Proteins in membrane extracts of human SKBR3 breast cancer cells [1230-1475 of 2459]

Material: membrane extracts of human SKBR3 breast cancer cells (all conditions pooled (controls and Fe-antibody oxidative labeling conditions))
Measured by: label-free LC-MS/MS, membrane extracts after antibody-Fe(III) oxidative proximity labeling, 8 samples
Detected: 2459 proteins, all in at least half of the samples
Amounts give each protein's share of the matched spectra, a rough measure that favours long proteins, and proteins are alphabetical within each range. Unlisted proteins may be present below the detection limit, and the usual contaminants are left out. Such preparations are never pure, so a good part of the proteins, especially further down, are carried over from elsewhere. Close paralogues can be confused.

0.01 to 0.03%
ATP-binding cassette sub-family B member 10, mitochondrial (ABCB10) [known location: mitochondrion]
Phosphatidylserine lipase ABHD16A (ABHD16A) [known location: membrane]
Actin-like protein 6A (ACTL6A) [known location: nucleus]
Disintegrin and metalloproteinase domain-containing protein 15 (ADAM15) [known location: endomembrane system and cell junction]
Aminoacyl tRNA synthase complex-interacting multifunctional protein 1 (AIMP1) [known location: nucleus and cytoplasm]
CD166 antigen (ALCAM) [known location: cell membrane and cell projection]
Delta-1-pyrroline-5-carboxylate dehydrogenase, mitochondrial (ALDH4A1) [known location: mitochondrion]
Fructose-bisphosphate aldolase C (ALDOC)
Alpha-1,2-mannosyltransferase ALG9 (ALG9) [known location: endoplasmic reticulum]
Ankyrin repeat domain-containing protein 17 (ANKRD17) [known location: cytoplasm and nucleus]
MICOS complex subunit MIC27 (APOOL) [known location: mitochondrion]
ADP-ribosylation factor 4 (ARF4) [known location: Golgi and membrane]
Rho GTPase-activating protein 35 (ARHGAP35) [known location: cytoplasm and cytoskeleton]
Outer mitochondrial transmembrane helix translocase (ATAD1) [known location: mitochondrion and peroxisome]
ATP synthase F(0) complex subunit f, mitochondrial (ATP5MF) [known location: mitochondrion]
Bcl-2 homologous antagonist/killer (BAK1) [known location: mitochondrion]
Barrier-to-autointegration factor (BANF1) [known location: nucleus and chromosome]
Bcl-2-associated transcription factor 1 (BCLAF1) [known location: cytoplasm and nucleus]
BRI3-binding protein (BRI3BP) [known location: mitochondrion]
C2 domain-containing protein 2 (C2CD2) [known location: membrane]
Calmodulin-regulated spectrin-associated protein 3 (CAMSAP3) [known location: cytoplasm and cytoskeleton]
Membrane cofactor protein (CD46) [known location: cytoplasmic vesicle and secretory vesicle]
CD59 glycoprotein (CD59) [known location: cell membrane and secreted]
CD82 antigen (CD82) [known location: cell membrane and cytoplasmic vesicle]
Cell division cycle 5-like protein (CDC5L) [known location: nucleus and cytoplasm]
CDKN2A-interacting protein (CDKN2AIP) [known location: nucleus and nucleoplasm]
Cofilin-1 (CFL1) [known location: nucleus and cytoplasm]
Charged multivesicular body protein 6 (CHMP6) [known location: endomembrane system and endosome membrane]
Chromatin target of PRMT1 protein (CHTOP) [known location: nucleus and nucleolus]
CLIP-associating protein 2 (CLASP2) [known location: cytoplasm and cytoskeleton]
Battenin (CLN3) [known location: lysosome and late endosome]
Coatomer subunit epsilon (COPE) [known location: cytoplasm and Golgi]
Cytochrome c oxidase subunit 6B1 (COX6B1) [known location: mitochondrion]
Cytochrome c oxidase subunit 7C, mitochondrial (COX7C) [known location: mitochondrion]
Cleavage and polyadenylation specificity factor subunit 7 (CPSF7) [known location: nucleus and cytoplasm]
Casein kinase I isoform alpha (CSNK1A1/CSNK1A1L) [known location: cytoplasm and cytoskeleton]
Lysosomal protective protein (CTSA) [known location: lysosome]
Cytochrome P450 20A1 (CYP20A1) [known location: membrane]
Disheveled-associated activator of morphogenesis 1 (DAAM1) [known location: cytoplasm and cytoskeleton]
DDB1- and CUL4-associated factor 13 (DCAF13) [known location: nucleus and nucleolus]
Dynactin subunit 1 (DCTN1) [known location: cytoplasm and cytoskeleton]
ATP-dependent RNA helicase DDX24 (DDX24) [known location: cytoplasm and nucleus]
ATP-dependent RNA helicase DDX39A (DDX39A) [known location: nucleus and cytoplasm]
Probable ATP-dependent RNA helicase DDX47 (DDX47) [known location: nucleus and nucleolus]
Protein DEK (DEK) [known location: nucleus]
Probable ATP-dependent RNA helicase DHX37 (DHX37) [known location: nucleus and nucleolus]
Exosome complex exonuclease RRP44 (DIS3) [known location: cytoplasm and nucleus]
Disks large homolog 1 (DLG1) [known location: cell membrane and basolateral cell membrane]
DnaJ homolog subfamily A member 2 (DNAJA2) [known location: membrane]
Dedicator of cytokinesis protein 11 (DOCK11)
Protein DOP1B (DOP1B) [known location: early endosome membrane and Golgi]
Dolichol phosphate-mannose biosynthesis regulatory protein (DPM2) [known location: endoplasmic reticulum]
Dynein light chain 1, cytoplasmic (DYNLL1) [known location: cytoplasm and cytoskeleton]
Probable rRNA-processing protein EBP2 (EBNA1BP2) [known location: nucleus and nucleolus]
Enoyl-CoA hydratase, mitochondrial (ECHS1) [known location: mitochondrion]
Enoyl-CoA delta isomerase 2 (ECI2) [known location: mitochondrion and peroxisome]
Protein ECT2 (ECT2) [known location: nucleus and cytoplasm]
Enhancer of mRNA-decapping protein 4 (EDC4) [known location: cytoplasm and p-body]
Eukaryotic translation initiation factor 2A (EIF2A)
Eukaryotic translation initiation factor 3 subunit M (EIF3M) [known location: cytoplasm]
Eukaryotic translation initiation factor 4H (EIF4H) [known location: cytoplasm and perinuclear region]
ELAV-like protein 1 (ELAVL1) [known location: cytoplasm and nucleus]
Epithelial membrane protein 2 (EMP2) [known location: Golgi and cell membrane]
Protein enabled homolog (ENAH) [known location: cytoplasm and cytoskeleton]
Bifunctional epoxide hydrolase 2 (EPHX2) [known location: cytoplasm and peroxisome]
Enhancer of rudimentary homolog (ERH) [known location: nucleus]
Electron transfer flavoprotein-ubiquinone oxidoreductase, mitochondrial (ETFDH) [known location: mitochondrion]
Exonuclease 3'-5' domain-containing protein 2 (EXD2) [known location: mitochondrion and nucleus]
Exocyst complex component 2 (EXOC2) [known location: midbody and midbody ring]
Protein FAM210B, mitochondrial (FAM210B) [known location: mitochondrion]
Protein FAM234A (FAM234A) [known location: membrane]
Ubiquitin-like FUBI-ribosomal protein eS30 fusion protein (FAU) [known location: cytoplasm and nucleus]
NADPH:adrenodoxin oxidoreductase, mitochondrial (FDXR) [known location: mitochondrion]
Mitochondrial fission 1 protein (FIS1) [known location: mitochondrion and peroxisome]
Lysosomal alpha-glucosidase (GAA) [known location: lysosome]
Polypeptide N-acetylgalactosaminyltransferase 10 (GALNT10) [known location: Golgi]
Ganglioside-induced differentiation-associated protein 1 (GDAP1) [known location: mitochondrion and cytoplasm]
Guanine nucleotide-binding protein subunit alpha-13 (GNA13) [known location: cell membrane and melanosome]
Guanine nucleotide-binding protein G(I)/G(S)/G(O) subunit gamma-12 (GNG12) [known location: cell membrane]
Protein GOLM2 (GOLM2) [known location: membrane]
Aspartate aminotransferase, mitochondrial (GOT2) [known location: mitochondrion and cell membrane]
General transcription factor 3C polypeptide 4 (GTF3C4) [known location: nucleus]
Glycogen [starch] synthase, muscle (GYS1)
2-hydroxyacyl-CoA lyase 1 (HACL1) [known location: peroxisome]
Histidine--tRNA ligase, cytoplasmic (HARS1) [known location: cytoplasm]
HIG1 domain family member 1A, mitochondrial (HIGD1A) [known location: mitochondrion]
Helicase-like transcription factor (HLTF) [known location: cytoplasm and nucleus]
Heterogeneous nuclear ribonucleoprotein F (HNRNPF) [known location: nucleus and nucleoplasm]
GTPase HRas (HRAS) [known location: cell membrane and Golgi]
3-hydroxyacyl-CoA dehydrogenase type-2 (HSD17B10) [known location: mitochondrion]
Isocitrate dehydrogenase [NAD] subunit gamma, mitochondrial (IDH3G) [known location: mitochondrion]
Integrator complex subunit 1 (INTS1) [known location: nucleus]
Integrator complex subunit 3 (INTS3) [known location: nucleus and cytoplasm]
Importin-9 (IPO9) [known location: cytoplasm and nucleus]
Isovaleryl-CoA dehydrogenase, mitochondrial (IVD) [known location: mitochondrion]
Kinesin-like protein KIFC1 (KIFC1) [known location: nucleus and cytoplasm]
Endoribonuclease LACTB2 (LACTB2) [known location: mitochondrion]
Lysosome-associated membrane glycoprotein 2 (LAMP2) [known location: lysosome and endosome membrane]
L-lactate dehydrogenase B chain (LDHB) [known location: cytoplasm and mitochondrion]
Leucine-rich repeat and calponin homology domain-containing protein 4 (LRCH4) [known location: cell membrane]
Large subunit GTPase 1 homolog (LSG1) [known location: cytoplasm and endoplasmic reticulum]
Lanosterol synthase (LSS) [known location: endoplasmic reticulum]
Luc7-like protein 3 (LUC7L3) [known location: nucleus]
ADP-ribose glycohydrolase MACROD1 (MACROD1) [known location: nucleus]
Mannosyl-oligosaccharide 1,2-alpha-mannosidase IB (MAN1A2) [known location: Golgi]
E3 ubiquitin-protein ligase MARCHF5 (MARCHF5) [known location: mitochondrion and endoplasmic reticulum]
Methylcrotonoyl-CoA carboxylase subunit alpha, mitochondrial (MCCC1) [known location: mitochondrion]
DNA replication licensing factor MCM5 (MCM5) [known location: nucleus and chromosome]
Methionine aminopeptidase 1 (METAP1) [known location: cytoplasm]
eEF1A lysine and N-terminal methyltransferase (METTL13) [known location: cytoplasm and nucleus]
Mitochondrial fission factor (MFF) [known location: mitochondrion and peroxisome]
Mitofusin-1 (MFN1) [known location: mitochondrion and cytoplasm]
MICOS complex subunit MIC13 (MICOS13) [known location: mitochondrion]
Large ribosomal subunit protein uL10m (MRPL10) [known location: mitochondrion]
Large ribosomal subunit protein uL11m (MRPL11) [known location: mitochondrion]
Large ribosomal subunit protein uL2m (MRPL2) [known location: mitochondrion]
Large ribosomal subunit protein uL4m (MRPL4) [known location: mitochondrion]
Large ribosomal subunit protein mL44 (MRPL44) [known location: mitochondrion]
Large ribosomal subunit protein uL29m (MRPL47) [known location: mitochondrion]
Large ribosomal subunit protein bL9m (MRPL9) [known location: mitochondrion]
Small ribosomal subunit protein uS2m (MRPS2) [known location: mitochondrion]
Small ribosomal subunit protein mS23 (MRPS23) [known location: mitochondrion]
Small ribosomal subunit protein mS27 (MRPS27) [known location: cytoplasm and mitochondrion]
Small ribosomal subunit protein uS7m (MRPS7) [known location: mitochondrion]
ATP synthase F(0) complex subunit a (MT-ATP6) [known location: mitochondrion]
Metaxin-2 (MTX2) [known location: mitochondrion]
Myosin light polypeptide 6 (MYL6)
Myogenesis-regulating glycosidase (MYORG) [known location: nucleus and endoplasmic reticulum]
Condensin-2 complex subunit D3 (NCAPD3) [known location: nucleus]
Nuclear cap-binding protein subunit 1 (NCBP1) [known location: nucleus and cytoplasm]
NADH dehydrogenase [ubiquinone] 1 alpha subcomplex subunit 11 (NDUFA11) [known location: mitochondrion]
NADH dehydrogenase [ubiquinone] 1 beta subcomplex subunit 7 (NDUFB7) [known location: mitochondrion]
MKI67 FHA domain-interacting nucleolar phosphoprotein (NIFK) [known location: nucleus and nucleolus]
Glycylpeptide N-tetradecanoyltransferase 1 (NMT1) [known location: cytoplasm and cytosol]
Nucleolar protein 11 (NOL11) [known location: nucleus and nucleolus]
28S rRNA (cytosine-C(5))-methyltransferase (NSUN5) [known location: nucleus and nucleolus]
Cleavage and polyadenylation specificity factor subunit 5 (NUDT21) [known location: nucleus and cytoplasm]
Origin recognition complex subunit 5 (ORC5) [known location: nucleus and chromosome]
ORM1-like protein 3 (ORMDL3) [known location: endoplasmic reticulum]
Plasmanylethanolamine desaturase 1 (PEDS1) [known location: endoplasmic reticulum]
Peroxisomal membrane protein PEX16 (PEX16) [known location: peroxisome]
Peroxisome assembly protein 26 (PEX26) [known location: peroxisome]
Peroxisomal biogenesis factor 3 (PEX3) [known location: peroxisome]
Presequence protease, mitochondrial (PITRM1) [known location: mitochondrion]
Plasminogen receptor (KT) (PLGRKT) [known location: cell membrane]
Mitochondrial-processing peptidase subunit alpha (PMPCA) [known location: mitochondrion]
Probable thioesterase PNKD (PNKD) [known location: cell membrane and mitochondrion]
Polyribonucleotide nucleotidyltransferase 1, mitochondrial (PNPT1) [known location: cytoplasm and mitochondrion]
Pogo transposable element with ZNF domain (POGZ) [known location: nucleus and chromosome]
Nuclear envelope pore membrane protein POM 121C (POM121C) [known location: nucleus and nuclear pore complex]
Peptidyl-prolyl cis-trans isomerase F, mitochondrial (PPIF) [known location: mitochondrion]
Serine/threonine-protein phosphatase PP1-alpha catalytic subunit (PPP1CA) [known location: cytoplasm and nucleus]
Peroxiredoxin-2 (PRDX2) [known location: cytoplasm]
Peroxiredoxin-4 (PRDX4) [known location: cytoplasm and endoplasmic reticulum]
cAMP-dependent protein kinase type II-alpha regulatory subunit (PRKAR2A) [known location: cytoplasm and cell membrane]
Ribose-phosphate pyrophosphokinase 1 (PRPS1)
Proteasome subunit alpha type-3 (PSMA3) [known location: cytoplasm and nucleus]
Proteasome subunit alpha type-4 (PSMA4) [known location: cytoplasm and nucleus]
Proteasome subunit beta type-2 (PSMB2) [known location: cytoplasm and nucleus]
Proteasome subunit beta type-7 (PSMB7) [known location: cytoplasm and nucleus]
26S proteasome regulatory subunit 6A (PSMC3) [known location: cytoplasm and nucleus]
26S proteasome non-ATPase regulatory subunit 11 (PSMD11) [known location: nucleus and cytoplasm]
26S proteasome non-ATPase regulatory subunit 12 (PSMD12)
26S proteasome non-ATPase regulatory subunit 13 (PSMD13)
26S proteasome non-ATPase regulatory subunit 14 (PSMD14)
Small ribosomal subunit protein mS39 (PTCD3) [known location: mitochondrion]
Phosphatidylserine synthase 2 (PTDSS2) [known location: endoplasmic reticulum]
Peptidyl-tRNA hydrolase 2, mitochondrial (PTRH2) [known location: mitochondrion]
Peroxisomal membrane protein 2 (PXMP2) [known location: peroxisome]
Rab3 GTPase-activating protein non-catalytic subunit (RAB3GAP2) [known location: cytoplasm and endoplasmic reticulum]
Ras-related protein Rab-5A (RAB5A) [known location: cell membrane and early endosome membrane]
Double-strand-break repair protein rad21 homolog (RAD21) [known location: nucleus and chromosome]
DNA repair protein RAD50 (RAD50) [known location: nucleus and chromosome]
mRNA export factor RAE1 (RAE1) [known location: cytoplasm and nucleus]
Protein RCC2 (RCC2) [known location: nucleus and nucleolus]
Rho-associated protein kinase 2 (ROCK2) [known location: cytoplasm and cell membrane]
Ribosomal RNA processing protein 1 homolog A (RRP1) [known location: nucleus and nucleolus]
Protein S100-A4 (S100A4) [known location: secreted and nucleus]
Secretory carrier-associated membrane protein 2 (SCAMP2) [known location: Golgi and recycling endosome membrane]
45 kDa calcium-binding protein (SDF4) [known location: Golgi and cytoplasm]
Succinate dehydrogenase [ubiquinone] cytochrome b small subunit, mitochondrial (SDHD) [known location: mitochondrion]
Signal peptidase complex catalytic subunit SEC11C (SEC11C) [known location: endoplasmic reticulum]
Protein transport protein Sec23A (SEC23A) [known location: cytoplasmic vesicle and copii-coated vesicle membrane]
Serpin H1 (SERPINH1) [known location: endoplasmic reticulum]
ADP/ATP translocase 1 (SLC25A4) [known location: mitochondrion and membrane]
Solute carrier family 26 member 6 (SLC26A6) [known location: cell membrane and apical cell membrane]
Proton-coupled zinc antiporter SLC30A1 (SLC30A1) [known location: cell membrane and basolateral cell membrane]
Zinc transporter 7 (SLC30A7) [known location: Golgi and cytoplasmic vesicle]
Sugar transporter SWEET1 (SLC50A1) [known location: Golgi and cell membrane]
SWI/SNF-related matrix-associated actin-dependent regulator of chromatin subfamily B member 1 (SMARCB1) [known location: nucleus]
Structural maintenance of chromosomes flexible hinge domain-containing protein 1 (SMCHD1) [known location: chromosome]
U2 small nuclear ribonucleoprotein A' (SNRPA1) [known location: nucleus]
Small nuclear ribonucleoprotein Sm D3 (SNRPD3) [known location: cytoplasm and cytosol]
Sterol O-acyltransferase 1 (SOAT1) [known location: endoplasmic reticulum]
SRSF protein kinase 1 (SRPK1) [known location: cytoplasm and nucleus]
Serine/arginine repetitive matrix protein 2 (SRRM2) [known location: nucleus]
FACT complex subunit SSRP1 (SSRP1) [known location: nucleus and nucleolus]
CMP-N-acetylneuraminate-beta-galactosamide-alpha-2,3-sialyltransferase 1 (ST3GAL1) [known location: Golgi and secreted]
Suppressor of tumorigenicity 7 protein (ST7) [known location: membrane]
Syntaxin-12 (STX12) [known location: endosome membrane and Golgi]
Syntaxin-3 (STX3) [known location: apical cell membrane and nucleus]
Syntaxin-binding protein 1 (STXBP1) [known location: cytoplasm and cytosol]
Succinate--CoA ligase [GDP-forming] subunit beta, mitochondrial (SUCLG2) [known location: mitochondrion]
SUN domain-containing protein 2 (SUN2) [known location: nucleus and endosome membrane]
ATP-dependent RNA helicase SUPV3L1, mitochondrial (SUPV3L1) [known location: nucleus and mitochondrion]
Transcription initiation factor TFIID subunit 2 (TAF2) [known location: nucleus]
Serine/threonine-protein kinase TAO1 (TAOK1/TAOK3) [known location: cytoplasm]
Tandem C2 domains nuclear protein (TC2N) [known location: nucleus]
Transcription elongation regulator 1 (TCERG1) [known location: nucleus]
Treacle protein (TCOF1) [known location: nucleus and nucleolus]
Tudor domain-containing protein 1 (TDRD1) [known location: cytoplasm]
Mitochondrial import inner membrane translocase subunit Tim17-A (TIMM17A) [known location: mitochondrion]
Mitochondrial import inner membrane translocase subunit Tim21 (TIMM21) [known location: mitochondrion]
Mitochondrial import inner membrane translocase subunit TIM44 (TIMM44) [known location: mitochondrion]
Transmembrane emp24 domain-containing protein 1 (TMED1) [known location: cell membrane and endoplasmic reticulum]
Transmembrane protein 14C (TMEM14C) [known location: mitochondrion]
Transmembrane protein 33 (TMEM33) [known location: endoplasmic reticulum and melanosome]
Transmembrane protein 41B (TMEM41B) [known location: endoplasmic reticulum and endomembrane system]
Transmembrane protein 62 (TMEM62) [known location: membrane]
Transmembrane protein 87B (TMEM87B) [known location: Golgi]
Transportin-1 (TNPO1) [known location: cytoplasm and nucleus]
Mitochondrial import receptor subunit TOM7 homolog (TOMM7) [known location: mitochondrion]
Torsin-3A (TOR3A) [known location: cytoplasm and endoplasmic reticulum]
TraB domain-containing protein (TRABD)
TELO2-interacting protein 1 homolog (TTI1) [known location: cytoplasm]
Dolichyl-diphosphooligosaccharide--protein glycosyltransferase subunit TUSC3 (TUSC3) [known location: endoplasmic reticulum]
Splicing factor U2AF 35 kDa subunit (U2AF1) [known location: nucleus]
SUMO-conjugating enzyme UBC9 (UBE2I) [known location: nucleus and cytoplasm]
Cytochrome b-c1 complex subunit 9 (UQCR10) [known location: mitochondrion]
Unhealthy ribosome biogenesis protein 2 homolog (URB2) [known location: nucleus and nucleolus]
Ubiquitin carboxyl-terminal hydrolase 36 (USP36) [known location: nucleus and nucleolus]
Ubiquitin carboxyl-terminal hydrolase 7 (USP7) [known location: nucleus and cytoplasm]
U3 small nucleolar RNA-associated protein 14 homolog A (UTP14A) [known location: nucleus and nucleolus]
U3 small nucleolar RNA-associated protein 15 homolog (UTP15) [known location: nucleus and nucleolus]
U3 small nucleolar RNA-associated protein 18 homolog (UTP18) [known location: nucleus and nucleolus]
U3 small nucleolar RNA-associated protein 4 homolog (UTP4) [known location: nucleus and nucleolus]
Vasodilator-stimulated phosphoprotein (VASP) [known location: cytoplasm and cytoskeleton]
Vacuolar ATPase assembly protein VMA12 (VMA12) [known location: cytoplasmic vesicle and copi-coated vesicle membrane]
Serine/threonine-protein kinase VRK1 (VRK1) [known location: nucleus and cytoplasm]
WASH complex subunit 5 (WASHC5) [known location: cytoplasm and cytosol]
WD repeat-containing protein 46 (WDR46) [known location: nucleus and nucleolus]
Protein YIPF3 (YIPF3) [known location: cell membrane and cytoplasm]
14-3-3 protein gamma (YWHAG) [known location: cytoplasm and cytosol]
14-3-3 protein theta (YWHAQ) [known location: cytoplasm]
Zinc finger protein 638 (ZNF638) [known location: nucleus]
Zinc finger protein 800 (ZNF800) [known location: nucleus]